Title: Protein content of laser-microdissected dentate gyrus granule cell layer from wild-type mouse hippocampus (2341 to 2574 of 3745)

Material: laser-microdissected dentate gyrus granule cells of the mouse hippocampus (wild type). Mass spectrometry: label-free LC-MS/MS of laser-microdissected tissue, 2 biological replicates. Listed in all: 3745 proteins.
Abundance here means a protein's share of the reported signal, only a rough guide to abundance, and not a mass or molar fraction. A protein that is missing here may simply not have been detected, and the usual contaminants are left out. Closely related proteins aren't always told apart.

Isobutyryl-CoA dehydrogenase, mitochondrial (Acad8): 46 ppm; Trafficking protein particle complex subunit 5 (Trappc5): 46 ppm; Phospholipase DDHD1 (Ddhd1): 46 ppm, seen in 1 of 2; Protein CUSTOS (Custos): 46 ppm; C-Jun-amino-terminal kinase-interacting protein 3 (Mapk8ip3): 46 ppm; Actin-like protein 6A (Actl6a): 45 ppm; Rho guanine nucleotide exchange factor TIAM2 (Tiam2): 45 ppm; mRNA-decapping enzyme 1A (Dcp1a): 45 ppm; Myocardin-related transcription factor B (Mrtfb): 45 ppm; Opioid growth factor receptor (Ogfr): 45 ppm; Phosphoenolpyruvate carboxykinase [GTP], mitochondrial (Pck2): 45 ppm; Purine-rich element-binding protein gamma (Purg): 45 ppm; Microtubule-associated protein 9 (Map9): 45 ppm; DnaJ homolog subfamily C member 9 (Dnajc9): 45 ppm; Pyridoxal-dependent decarboxylase domain-containing protein 1 (Pdxdc1): 45 ppm; Pre-mRNA-splicing factor 38A (Prpf38a): 45 ppm; Aldehyde dehydrogenase family 3 member A2 (Aldh3a2): 45 ppm; Sorting nexin-6 (Snx6): 45 ppm; Phospholipase A-2-activating protein (Plaa): 45 ppm; Medium-chain specific acyl-CoA dehydrogenase, mitochondrial (Acadm): 45 ppm; CD9 antigen (Cd9): 45 ppm, seen in 1 of 2; Phosphoribosyl pyrophosphate synthase-associated protein 1 (Prpsap1): 45 ppm; Nucleobindin-2 (Nucb2): 45 ppm; Nuclear pore complex protein Nup133 (Nup133): 45 ppm.
Cyclin-dependent kinase 2-associated protein 1 (Cdk2ap1/Cdk2ap2): 45 ppm; Heat shock protein 75 kDa, mitochondrial (Trap1): 45 ppm; Protein FAM241B (Fam241b): 45 ppm, seen in 1 of 2; cAMP-dependent protein kinase type I-beta regulatory subunit (Prkar1b): 45 ppm; Mitochondrial fission process protein 1 (Mtfp1): 45 ppm; RNA 3'-terminal phosphate cyclase (RtcA): 45 ppm; C-Jun-amino-terminal kinase-interacting protein 4 (Spag9): 45 ppm; Selenide, water dikinase 2 (Sephs2): 45 ppm; AP-3 complex subunit mu-2 (Ap3m2): 45 ppm; Endoplasmic reticulum membrane protein complex subunit 7 (Emc7): 45 ppm; Short/branched chain specific acyl-CoA dehydrogenase, mitochondrial (Acadsb): 45 ppm; Choline-phosphate cytidylyltransferase A (Pcyt1a): 45 ppm; Proline-, glutamic acid- and leucine-rich protein 1 (Pelp1): 44 ppm; Cadherin-10 (Cdh10): 44 ppm; Guanine nucleotide-binding protein-like 1 (Gnl1): 44 ppm; c-Myc-binding protein (Mycbp): 44 ppm; Rho guanine nucleotide exchange factor TIAM1 (Tiam1): 44 ppm; Golgi-resident adenosine 3',5'-bisphosphate 3'-phosphatase (Bpnt2): 44 ppm; Plakophilin-4 (Pkp4): 44 ppm; Protein Aster-B (Gramd1b): 44 ppm; Protein phosphatase 1 regulatory subunit 12A (Ppp1r12a): 44 ppm; 2-Hydroxyacid oxidase 2 (Hao2): 44 ppm; Centrosomal protein of 170 kDa protein B (Cep170b): 44 ppm; Protein jagunal homolog 1 (Jagn1): 44 ppm.
V-type proton ATPase subunit G 1 (Atp6v1g1): 44 ppm; Hepatic and glial cell adhesion molecule (Hepacam): 44 ppm; Calpain-5 (Capn5): 44 ppm; Muscarinic acetylcholine receptor M1 (Chrm1): 44 ppm; Serine/arginine repetitive matrix protein 1 (Srrm1): 44 ppm; Signal recognition particle receptor subunit beta (Srprb): 44 ppm; Protein TANC2 (Tanc2): 44 ppm; Transcriptional repressor CTCF (Ctcf): 44 ppm; Serine/threonine-protein kinase mTOR (Mtor): 44 ppm; Nucleolar protein 4 (Nol4): 44 ppm; Phosphatidylinositol transfer protein beta isoform (Pitpnb): 43 ppm; Small ubiquitin-related modifier 3 (Sumo3): 43 ppm; NIF3-like protein 1 (Nif3l1): 43 ppm; Protein FAM3C (Fam3c): 43 ppm; Glutamate receptor ionotropic, NMDA 2A (Grin2a): 43 ppm; BRO1 domain-containing protein BROX (Brox): 43 ppm; Bifunctional coenzyme A synthase (Coasy): 43 ppm; PITH domain-containing protein 1 (Pithd1): 43 ppm; Prostamide/prostaglandin F synthase (Prxl2b): 43 ppm; Ubiquitin carboxyl-terminal hydrolase 15 (Usp15): 43 ppm; Gamma-aminobutyric acid receptor subunit alpha-1 (Gabra1): 43 ppm; AT-rich interactive domain-containing protein 1A (Arid1a): 43 ppm; [Pyruvate dehydrogenase (acetyl-transferring)] kinase isozyme 3, mitochondrial (Pdk3): 43 ppm; NADH dehydrogenase [ubiquinone] flavoprotein 3, mitochondrial (Ndufv3): 43 ppm.
E3 ubiquitin-protein ligase UBR4 (Ubr4): 43 ppm; MAP kinase-activating death domain protein (Madd): 43 ppm; Delta(3,5)-Delta(2,4)-dienoyl-CoA isomerase, mitochondrial (Ech1): 43 ppm; Forkhead box protein J3 (Foxj3): 43 ppm; Vacuolar protein sorting-associated protein 26A (Vps26a): 43 ppm; Calpain-2 catalytic subunit (Capn2): 43 ppm; Transducin-like enhancer protein 1 (Tle1/Tle4): 43 ppm; Nucleolar RNA helicase 2 (Ddx21): 43 ppm; Gamma-glutamylcyclotransferase (Ggct): 43 ppm; Amine oxidase [flavin-containing] B (Maob): 42 ppm; Symplekin (Sympk): 42 ppm; Serine/threonine-protein kinase BRSK2 (Brsk2): 42 ppm; Regulator of chromosome condensation (Rcc1): 42 ppm; Dynactin subunit 4 (Dctn4): 42 ppm; NFU1 iron-sulfur cluster scaffold homolog, mitochondrial (Nfu1): 42 ppm; Prostaglandin reductase-3 (Ptgr3): 42 ppm; Echinoderm microtubule-associated protein-like 2 (Eml2): 42 ppm; Calcium uptake protein 3, mitochondrial (Micu3): 42 ppm; Cysteine and histidine-rich domain-containing protein 1 (Chordc1): 42 ppm; WASH complex subunit 4 (Washc4): 42 ppm; Neural cell adhesion molecule L1-like protein (Chl1): 42 ppm; F-box only protein 41 (Fbxo41): 42 ppm; Integrin beta-8 (Itgb8): 42 ppm, seen in 1 of 2; Metabotropic glutamate receptor 5 (Grm5): 42 ppm.
Transmembrane 9 superfamily member 4 (Tm9sf4): 42 ppm; H/ACA ribonucleoprotein complex subunit 1 (Gar1): 42 ppm; Ribonucleoprotein PTB-binding 1 (Raver1): 42 ppm; Prostaglandin-H2 D-isomerase (Ptgds): 42 ppm; Protein arginine N-methyltransferase 8 (Prmt8): 42 ppm; Splicing factor, arginine/serine-rich 19 (Scaf1): 42 ppm; Nuclear protein localization protein 4 homolog (Nploc4): 42 ppm; Mitochondrial potassium channel ATP-binding subunit (Abcb8): 42 ppm; ELKS/Rab6-interacting/CAST family member 1 (Erc1): 42 ppm; Oxysterol-binding protein-related protein 2 (Osbpl2): 42 ppm, seen in 1 of 2; Nuclear factor 1 A-type (Nfia): 42 ppm, seen in 1 of 2; Arginine/serine-rich protein PNISR (Pnisr): 42 ppm; Tyrosine-protein phosphatase non-receptor type 23 (Ptpn23): 42 ppm; Prostaglandin E synthase 2 (Ptges2): 41 ppm; Proteasomal ubiquitin receptor ADRM1 (Adrm1): 41 ppm; Tectonin beta-propeller repeat-containing protein 1 (Tecpr1): 41 ppm; Cdc42 effector protein 4 (Cdc42ep4): 41 ppm; Guanine nucleotide-binding protein subunit beta-5 (Gnb5): 41 ppm; Phosphoacetylglucosamine mutase (Pgm3): 41 ppm; Neuroligin-2 (Nlgn2): 41 ppm; ADP-ribosylation factor GTPase-activating protein 2 (Arfgap2): 41 ppm; Calmodulin-regulated spectrin-associated protein 2 (Camsap2): 41 ppm; Acetyl-CoA carboxylase 1 (Acaca): 41 ppm; Geranylgeranyl transferase type-2 subunit beta (Rabggtb): 41 ppm.
CDKN2A-interacting protein (Cdkn2aip): 41 ppm; F-box only protein 21 (Fbxo21): 41 ppm; Ribosome-recycling factor, mitochondrial (Mrrf): 41 ppm; Zinc finger protein DPF3 (Dpf3): 41 ppm; Tumor protein D53 (Tpd52l1): 41 ppm; DnaJ homolog subfamily C member 3 (Dnajc3): 41 ppm; Exostosin-like 2 (Extl2): 41 ppm; Rab GTPase-activating protein 1 (Rabgap1): 41 ppm; Nuclear receptor-binding protein (Nrbp1): 40 ppm; MICOS complex subunit MIC13 (Micos13): 40 ppm, seen in 1 of 2; Centrosomal protein of 170 kDa (Cep170): 40 ppm; Ras-related protein Rab-4B (Rab4b): 40 ppm; Ephrin type-B receptor 3 (Ephb3): 40 ppm; Ubiquitin carboxyl-terminal hydrolase 10 (Usp10): 40 ppm; Iron-sulfur clusters transporter ABCB7, mitochondrial (Abcb7): 40 ppm; Tetratricopeptide repeat protein 33 (Ttc33): 40 ppm; Formin-like protein 2 (Fmnl2): 40 ppm; NADH dehydrogenase [ubiquinone] 1 alpha subcomplex subunit 11 (Ndufa11): 40 ppm; Long-chain fatty acid transport protein 1 (Slc27a1): 40 ppm; Methanethiol oxidase (Selenbp1/Selenbp2): 40 ppm; Pericentriolar material 1 protein (Pcm1): 40 ppm; Metabotropic glutamate receptor 2 (Grm2): 40 ppm; FAS-associated factor 2 (Faf2): 40 ppm; Trafficking protein particle complex subunit 6B (Trappc6b): 40 ppm.
NADH-ubiquinone oxidoreductase chain 2 (mt-Nd2): 40 ppm; ATP-binding cassette sub-family D member 3 (Abcd3): 40 ppm; Ataxin-2 (Atxn2): 40 ppm; Neurolysin, mitochondrial (Nln): 40 ppm; Calcium/calmodulin-dependent protein kinase type 1B (Pnck): 40 ppm; A-type potassium channel modulatory protein KCNIP2 (Kcnip2): 40 ppm; IQ motif and SEC7 domain-containing protein 2 (Iqsec2): 40 ppm; Versican core protein (Vcan): 40 ppm; Ubiquitin-like protein 7 (Ubl7): 40 ppm; Fatty acid CoA ligase Acsl3 (Acsl3): 40 ppm; Sarcolemmal membrane-associated protein (Slmap): 40 ppm; Sortilin (Sort1): 40 ppm; Tyrosine-protein kinase Fyn (Fyn): 40 ppm; Nuclear pore complex protein Nup107 (Nup107): 40 ppm; Spermatid perinuclear RNA-binding protein (Strbp): 40 ppm; Protein S100-A1 (S100a1): 40 ppm, seen in 1 of 2; Vacuolar protein sorting-associated protein 33B (Vps33b): 40 ppm; Sorbitol dehydrogenase (Sord): 39 ppm; Myelin-associated oligodendrocyte basic protein (Mobp): 39 ppm, seen in 1 of 2; PiggyBac transposable element-derived protein 5 (Pgbd5): 39 ppm; Traf2 and NCK-interacting protein kinase (Tnik): 39 ppm; 45 kDa calcium-binding protein (Sdf4): 39 ppm; Cullin-4A (Cul4a): 39 ppm; Receptor-type tyrosine-protein phosphatase delta (Ptprd): 39 ppm.
Acetyl-coenzyme A synthetase, cytoplasmic (Acss2): 39 ppm; PAT complex subunit CCDC47 (Ccdc47): 39 ppm; Protein Shroom2 (Shroom2): 39 ppm; RNA polymerase-associated protein RTF1 homolog (Rtf1): 39 ppm; Coilin (Coil): 39 ppm; Developmentally-regulated GTP-binding protein 1 (Drg1): 39 ppm; Clavesin-2 (Clvs2): 39 ppm; Tubulin--tyrosine ligase-like protein 12 (Ttll12): 39 ppm; Janus kinase and microtubule-interacting protein 1 (Jakmip1): 39 ppm; Calcium/calmodulin-dependent protein kinase II inhibitor 1 (Camk2n1): 39 ppm; EARP and GARP complex-interacting protein 1 (Eipr1): 39 ppm; Protein MON2 homolog (Mon2): 39 ppm; RNA polymerase II-associated factor 1 homolog (Paf1): 39 ppm; RNA-binding protein 5 (Rbm5): 39 ppm; U6 snRNA-associated Sm-like protein LSm4 (Lsm4): 39 ppm, seen in 1 of 2; Oxysterol-binding protein-related protein 8 (Osbpl8): 39 ppm; Palmitoyl-protein thioesterase ABHD10, mitochondrial (Abhd10): 38 ppm; ELMO domain-containing protein 1 (Elmod1): 38 ppm; Pre-mRNA-splicing factor 38B (Prpf38b): 38 ppm; Protein FAM136A (Fam136a): 38 ppm; Cleavage and polyadenylation specificity factor subunit 2 (Cpsf2): 38 ppm; Protein LZIC (Lzic): 38 ppm; Copine-1 (Cpne1): 38 ppm; Exocyst complex component 1 (Exoc1): 38 ppm.
Ubiquinone biosynthesis monooxygenase COQ6, mitochondrial (Coq6): 38 ppm; Synaptotagmin-2 (Syt2): 38 ppm; Deaminated glutathione amidase (Nit1): 38 ppm; Tubulin gamma-1 chain (Tubg1): 38 ppm; Ubiquitin recognition factor in ER-associated degradation protein 1 (Ufd1): 38 ppm; Nuclear pore complex protein Nup214 (Nup214): 38 ppm; Trifunctional purine biosynthetic protein adenosine-3 (Gart): 38 ppm; Ubiquilin-4 (Ubqln4): 38 ppm; Aldehyde dehydrogenase X, mitochondrial (Aldh1b1): 38 ppm; Fatty acid-binding protein, brain (Fabp7): 38 ppm, seen in 1 of 2; Potassium voltage-gated channel subfamily A member 1 (Kcna1): 38 ppm; Protein sel-1 homolog 1 (Sel1l): 38 ppm; Regulator of G-protein signaling 14 (Rgs14): 38 ppm; Astrotactin-1 (Astn1): 38 ppm; Small glutamine-rich tetratricopeptide repeat-containing protein beta (Sgtb): 38 ppm; Inactive phospholipase C-like protein 1 (Plcl1): 38 ppm; Carbonic anhydrase 4 (Ca4): 38 ppm; Uracil phosphoribosyltransferase homolog (Uprt): 38 ppm; Cytochrome b (Mt-Cyb): 38 ppm; Sodium channel regulatory subunit beta-1 (Scn1b): 38 ppm; Zinc finger CCCH domain-containing protein 14 (Zc3h14): 38 ppm; Formin-like protein 1 (Fmnl1): 38 ppm; Acyl-coenzyme A thioesterase 2, mitochondrial (Acot2): 38 ppm; Serine/threonine-protein phosphatase 2A 55 kDa regulatory subunit B delta isoform (Ppp2r2d): 37 ppm, seen in 1 of 2.
Outer kinetochore KNL1 complex subunit ZWINT (Zwint): 37 ppm; ADP-ribosylation factor-like protein 8A (Arl8a): 37 ppm; Catalase (Cat): 37 ppm; COMM domain-containing protein 3 (Commd3): 37 ppm; Enoyl-CoA delta isomerase 2 (Eci2): 37 ppm; Cyclin-dependent kinase 11B (Cdk11b): 37 ppm; Membrane-associated guanylate kinase, WW and PDZ domain-containing protein 1 (Magi1): 37 ppm; DNA-directed RNA polymerases I, II, and III subunit RPABC3 (Polr2h): 37 ppm; Thymosin beta-10 (Tmsb10): 37 ppm, seen in 1 of 2; Actin-binding LIM protein 2 (Ablim2): 37 ppm; Signal peptidase complex catalytic subunit SEC11A (Sec11a): 37 ppm; Zinc finger E-box-binding homeobox 2 (Zeb2): 37 ppm; Tricarboxylate transport protein, mitochondrial (Slc25a1): 37 ppm; Ras-related GTP-binding protein A (Rraga/Rragb): 37 ppm; Ubiquitin-like-conjugating enzyme ATG3 (Atg3): 37 ppm, seen in 1 of 2; Ras-related protein Rab-9B (Rab9b): 37 ppm; N-alpha-acetyltransferase 10 (Naa10): 37 ppm; AP-1 complex subunit sigma-2 (Ap1s2): 37 ppm.